TOM2AH1 (Tetraspanin-20), Arabidopsis thaliana [Q9SVU4]

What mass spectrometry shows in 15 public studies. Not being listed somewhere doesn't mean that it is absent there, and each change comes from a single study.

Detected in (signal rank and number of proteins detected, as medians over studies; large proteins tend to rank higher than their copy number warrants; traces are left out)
leaf trichomes; no. 140 of 940 (1 study)
root; no. 2600 of 4800 (5 studies, 1600 to 5000)
whole plant; no. 2900 of 5500 (2 studies, 2700 to 3000)
seed; no. 3400 of 7800 (1 study)
rosette; no. 3000 of 4600 (2 studies, 2500 to 3400)
seedling; no. 4000 of 6800 (1 study)

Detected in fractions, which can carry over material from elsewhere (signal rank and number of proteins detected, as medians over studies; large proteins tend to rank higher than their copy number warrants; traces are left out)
root, plasma membrane; no. 510 of 4800 (1 study)

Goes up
seeds of Arabidopsis thaliana accession Cvi-0; imbibed (48 h) vs after-ripened seeds, monosomal fraction: 2.4x (n=3)
seeds of Arabidopsis thaliana accession Cvi-0 vs seeds of Arabidopsis thaliana accession Col-0; Cvi-0 vs Col-0, imbibed seeds, monosomal fraction: quantified only in Cvi IM mono (n=3)
whole seedlings of Arabidopsis thaliana Col-0 grown 3 days in the dark; 24 h white light vs 0 h (etiolated): 3x (n=3)
whole seedlings of Arabidopsis thaliana Col-0 grown 3 days in the dark; 72 h white light vs 0 h (etiolated): 4.5x (n=3)
whole seedlings of Arabidopsis thaliana Col-0 grown 3 days in the dark; 96 h white light vs 0 h (etiolated): 4.5x (n=3)

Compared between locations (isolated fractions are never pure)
Arabidopsis thaliana; purified trichomes vs trichome-depleted leaf: 5.1x higher (n=4)